## YLL056C Uncharacterized protein YLL056C, Saccharomyces cerevisiae [Q12177]

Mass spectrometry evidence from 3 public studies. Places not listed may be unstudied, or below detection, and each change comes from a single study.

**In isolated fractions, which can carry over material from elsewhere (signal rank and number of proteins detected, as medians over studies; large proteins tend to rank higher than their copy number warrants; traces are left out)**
* cultured cells, soluble fraction: no. 450 of 2700 (1 study)

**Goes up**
* Saccharomyces cerevisiae cells; Hsf1 depletion with Msn2/Msn4 deletion vs wild type, at 37 °C for 60 min: 20-fold (n=3)
* Saccharomyces cerevisiae cells; Hsf1 depletion with Msn2/Msn4 deletion vs wild type, at 25 °C: 1.9-fold (n=3)
* W303 Saccharomyces cerevisiae cells synchronized in G1 with alpha factor and released; nocodazole mitotic arrest (90 min) vs early S-phase (30 min) after release from G1: 5.5-fold (n=3)

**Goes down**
* Saccharomyces cerevisiae cells; 37 °C for 60 min vs 25 °C, wild type: 5.2-fold (n=3)
* whole cells of Saccharomyces cerevisiae strain BY4741; oleate vs glucose as carbon source: quantified only in glucose (n=4)